## Shmt2 – Serine hydroxymethyltransferase, Mesocricetus auratus

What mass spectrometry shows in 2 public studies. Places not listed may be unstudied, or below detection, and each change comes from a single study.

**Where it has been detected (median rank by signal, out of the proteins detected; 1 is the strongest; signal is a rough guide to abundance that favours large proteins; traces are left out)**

- BHK-21 cells	#50 of 7000 (1 study)
- inferior colliculus	#620 of 5000 (1 study)

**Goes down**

- hamster BHK-21 fibroblast cells; 4 °C cold exposure vs 37 °C: 1.4× (n=4)